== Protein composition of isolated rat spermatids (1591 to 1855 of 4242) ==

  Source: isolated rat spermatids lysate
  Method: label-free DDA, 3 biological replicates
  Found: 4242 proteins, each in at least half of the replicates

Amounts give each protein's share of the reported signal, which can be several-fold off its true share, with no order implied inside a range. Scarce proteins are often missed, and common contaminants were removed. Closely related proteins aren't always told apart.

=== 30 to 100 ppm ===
  Aasdhppt [B2RYJ4]
  Acad11 [B3DMA2]
  Acat2 [A0A0G2JUB4]
  Actl11 [M0R682]
  Actr2 [Q5M7U6]
  Acy1a [Q6AYS7]
  Add1 [A0A0G2JSM7]
  Aifm1 [A0A0G2K7K2]
  Ak1 [A0A0G2K7Q6]
  Akap4 [O35774]
  Akr7a3 [P38918]
  Alb [A0A0G2JSH5]
  Aldh3a2 [A0A0G2JY43]
  Alyref [D3ZXH7]
  Angel1 [A0A0G2K3W9]
  Ap1g2 [D3ZGW2]
  Ap3d1 [B5DFK6]
  Aqp7 [P56403]
  Arfgap3 [Q4KLN7]
  Arglu1 [Q5BJT0]
  Arhgap1 [D4A6C5]
  Asz1 [Q8VHF9]
  Atp1a4 [Q64541]
  Atp6v1c1 [Q5FVI6]
  ATP8 [Q5UAJ5]
  Blvra [Q6AZ33]
  Bpgm [Q6P6G4]
  Caprin1 [A0A0G2K8H0]
  Capzb [Q5XI32]
  Cbr4 [Q7TS56]
  Cbx5 [B2RYU7]
  Ccdc39 [A0A0A0MY52]
  Cdk5rap2 [A0A0G2K6K7]
  Cetn1 [G3V832]
  Cirbp [P60825]
  Clasp2 [A0A0G2JZM8]
  Clic4 [G3V8C4]
  Clint1 [Q6DGF2]
  Cndp2 [Q6Q0N1]
  Cnot11 [B0BNA9]
  Cnp [A0A097BVJ5]
  Cog8 [B5DF86]
  Copz1 [D4A8T3]
  Cp [A0A0G2K9I6]
  Cpox [Q3B7D0]
  Csde1 [P18395]
  Csnk2a2 [B4F7A9]
  Ctnnal1 [D4A739]
  Cul2 [A0A0G2K761]
  Cwf19l1 [D3Z863]
  Cyp51a1 [Q64654]
  Dcakd [Q6AY55]
  Dcps [Q3B8P4]
  Ddx42 [D4A031]
  Dhx58 [D3ZD46]
  Dis3 [B2RYL7]
  Dnah2 [A0A0G2JYL5]
  Dpysl5 [Q9JHU0]
  Drg2 [A0A0G2KAI8]
  Dynll1 [P63170]
  Ebpl [D3ZXC8]
  Efr3a [D4ADS9]
  Eif2s2 [Q6P685]
  Eif2s3 [P81795]
  Elac2 [G3V6F5]
  Emb [O88775]
  Epm2aip1 [F1M471]
  Eps15l1 [A0A0G2QC53]
  Erc1 [A0A0G2JYT1]
  Erh [B2RYQ5]
  Exoc4 [Q62824]
  Exosc2 [D3ZBP3]
  Exosc5 [B2RZ47]
  Fam170b [D3ZLX4]
  Farsa [Q505J8]
  Fbxo30 [Q5XI67]
  Fech [D3ZBM3]
  Fkbp5 [Q5U2T9]
  Fkbp8 [Q3B7U9]
  Fndc8 [D3Z9E8]
  Focad [F1LU27]
  Fxr1 [Q5XI81]
  Gemin5 [D3ZGD0]
  Glb1l [B1WBS6]
  Golph3 [Q9ERE4]
  Gspt1 [Q6AYD5]
  Gss [P46413]
  Gsta1 [B6DYP8]
  Gtf2a1l [Q641W8]
  H2afz [A0A0A0MXW3]
  Hdgfl3 [Q923W4]
  Hip1 [G3V8Y8]
  Hip1r [B5DFK5]
  Hnrnpa1 [Q5I0M7]
  Hnrnph1 [A0A0G2JTG7]
  Hnrnpul1 [D4A962]
  Hsdl1 [Q4V8B7]
  Ift172 [Q9JKU3]
  Ints6 [A0A0G2K7S2]
  Iscu [B2RZ79]
  Ivd [P12007]
  Jmjd8 [A0A0G2JWD5]
  Jpt1 [A0A059NZR0]
  Kif13b [A0A0G2K8Z9]
  Kif15 [Q7TSP2]
  Klhl10 [Q6JEL3]
  L2hgdh [D3ZVS2]
  Lasp1 [Q99MZ8]
  Lgals1 [P11762]
  Lig3 [A0A096MKE9]
  Lin7a [F1LQV9]
  LOC100910056 [M0R8V0]
  LOC100912585 [E9PTH2]
  LOC100912604 [Q99MI5]
  LOC102549011 [M0R6R9]
  LOC102553099 [A0A0G2K1A0]
  LOC688321 [M0RCW1]
  Lrp1 [G3V928]
  Lrrc47 [F1LT49]
  Lyzl4 [D4ABW7]
  Macroh2a1 [Q02874]
  Magohb [F1M0X6]
  Magt1 [A0A0G2K5G6]
  Maoa [P21396]
  Mea1 [Q5FVH7]
  Mettl21a [D4A8Z5]
  Mipep [A0A0G2K4T8]
  Mms19 [M0R6T4]
  Mns1 [Q6AXQ8]
  Msn [A0A096MK30]
  Msto1 [D3ZMW3]
  Mtfr1l [Q5XII9]
  Mthfd1l [B2GUZ3]
  Mybbp1a [O35821]
  Mycbp [D4A7F2]
  Myh11 [E9PTU4]
  Nampt [A0A0G2K0I3]
  Nans [B1WC26]
  Nap1l1 [G3V6H9]
  Nbas [F1M0U5]
  Ncoa5 [D3ZEI6]
  Ndufa4 [B2RZD6]
  Ndufa5 [Q63362]
  Ndufa8 [A0A0G2JVL6]
  Ndufb11 [D4A7L4]
  Ndufb5 [D4A565]
  Nectin2 [Q5FVC5]
  Nln [A0A0G2JSY3]
  Nme5 [D3ZH90]
  Nmral1 [A0A0G2K5K3]
  Nmt2 [F1M110]
  Npc2 [F7FJQ3]
  Npepl1 [D4A3E2]
  Nucb2 [G3V8R1]
  Nup155 [A0A0G2K7T6]
  Nxf1 [F1MA52]
  Otud4 [F1M7Q7]
  P97621 (Polyubiquitin)
  Pabpc2 [D4A233]
  Paics [P51583]
  Pfdn5 [B5DFN4]
  Pfdn6 [Q6MGC4]
  Pgk1 [P16617]
  Pkn2 [F1LPA4]
  Plrg1 [Q9WUC8]
  Pold2 [Q6AXY4]
  Ppfibp1 [A0A0G2K781]
  Ppil3 [Q812D3]
  Ppp1cc [Q6AYZ4]
  Ppp1r12a [A0A0G2JWJ0]
  Ppp2r2a [P36876]
  Ppp6r1 [A0A0G2JTK4]
  Ppp6r2 [A0A0G2JV49]
  Prosc [D3ZCA0]
  Psma7 [A0A0G2K0W9]
  Psme1 [Q6P9V7]
  Psmg3 [D3ZIU2]
  Ptms [B3DM95]
  Ptpn9 [A0A0G2K6A2]
  Puf60 [A0A0H2UHZ6]
  Pyroxd2 [Q68FT3]
  Rab2a [P05712]
  Rab3gap1 [A0A0G2JXA1]
  Rabgap1l [D3ZKH6]
  Rala [P63322]
  Rbx1 [Q498D8]
  Reep5 [B2RZ37]
  Rfc5 [B5DF29]
  RGD1306739 [D3ZD36]
  RGD1562415 [A0A0G2K743]
  Rmdn1 [A0A0G2K167]
  Rnaseh2b [Q5XI96]
  Rpia [D4A7L6]
  Rpl10l [D4A1P2]
  Rpl36a [B2RYQ8]
  Rps15a [P62246]
  Rps2-ps6 [A0A0U1RVI9]
  Safb [A0A0G2JZI0]
  Scamp2 [Q5U2U4]
  Scrib [D3ZWS0]
  Sdf4 [A0A0G2JSR9]
  Sdsl [A0A6N3IN21]
  Sephs2 [A1A5S4]
  Sept7 [A0A0G2JZT5]
  Slain2 [G3V6A2]
  Slc25a11 [G3V6H5]
  Sltm [A0A0G2K904]
  Smpx [Q925F0]
  Snap29 [Q9JI56]
  Snrnp70 [B2RZ74]
  Snrpa [Q5U214]
  Snrpb [P17136]
  Snrpg [B5DEP7]
  Spag7 [D3ZCG4]
  Spg11 [A0A0G2JZP7]
  Spg7 [Q7TT47]
  Srrm5 [M0R5J6]
  Srsf2 [Q6PDU1]
  Srsf6 [G3V6S8]
  Ssr1 [A0A0G2JX79]
  Ssrp1 [Q04931]
  Stk36 [D3ZA65]
  Sufu [Q4V8C6]
  Supt16h [D4A4J0]
  Syne2 [Q4G028]
  Syvn1 [B2RYC4]
  Taf9 [A0A096MJG1]
  Tbc1d5 [A0A0G2K712]
  Tbcd [F1M1D5]
  Tcerg1 [B5DEZ4]
  Tgm2 [Q9WVJ6]
  Thumpd3 [D3ZSV7]
  Timm13 [P62076]
  Tiprl [A2VCX1]
  Tjp1 [A0A0G2K2P5]
  Tmed3 [Q6AY25]
  Tmem11 [A0A0G2JUS7]
  Tmem126a [Q5HZA9]
  Tor1aip2 [Q6P752]
  Tprn [Q5XHX2]
  Trappc2 [TPPC2_RAT]
  Trip11 [D4ABD7]
  Trnt1 [Q4VBH2]
  Tryx5 [Q6IE07]
  Tubb5 [P69897]
  Twf2 [B0BMY7]
  Ubqln3 [B1WBT8]
  Ubxn7 [M0R9B9]
  Urb1 [D4A7S4]
  Urod [B0BN55]
  Usp19 [A0A0G2JVN4]
  Vps4a [F7F1Y3]
  Vps51 [F1M4I4]
  Vta1 [A0A096MKH2]
  Vti1b [F1LNC4]
  Wls [A0A0G2K645]
  Xpo4 [D3ZQI6]
  Ybx1 [Q3ZAV2]
  Ybx3 [Q62764]
  Ylpm1 [A0A0G2JYQ3]
  Ythdc1 [Q9QY02]
  Zfp259 [D3ZWN1]
  Zfp326 [A0A0G2K9Y9]
  Zwint [Q8VIL3]
  Zyx [D4A7U1]